**Bos taurus CETN2 (Centrin-2)**

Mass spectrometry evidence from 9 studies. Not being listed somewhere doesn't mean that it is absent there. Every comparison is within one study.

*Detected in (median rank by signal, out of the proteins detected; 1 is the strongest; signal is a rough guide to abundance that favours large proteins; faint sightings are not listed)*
rumen wall [no. 390 of 560 (1 study)]
anterior pituitary [no. 1400 of 3800 (1 study)]
myoblasts [no. 1700 of 4800 (1 study)]
testis [no. 1700 of 4400 (1 study)]
arcuate nucleus [no. 1900 of 4300 (1 study)]
soft palate epithelial cells (Bos taurus with Foot-and-mouth disease virus) [no. 1700 of 2400 (1 study)]
MDBK cells [no. 2000 of 3100 (1 study)]
MDBK cells (Bos taurus with Caprine alphaherpesvirus 1) [no. 2100 of 3100 (1 study)]
submandibular gland [no. 2200 of 3100 (1 study)]

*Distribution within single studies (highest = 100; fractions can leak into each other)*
oviduct decellularized extracellular matrix 100, endometrium decellularized extracellular matrix 55, ovarian cortex decellularized extracellular matrix 48, ovarian medulla decellularized extracellular matrix 39

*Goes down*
primary bovine myoblast lines derived from skeletal muscle and expanded in culture | conventional differentiation medium vs undifferentiated myoblasts in myoblast medium | 1.4-fold (n=2)

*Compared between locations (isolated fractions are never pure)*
Bos taurus decellularized extracellular matrix | endometrium vs oviduct | 1.8-fold lower (n=10)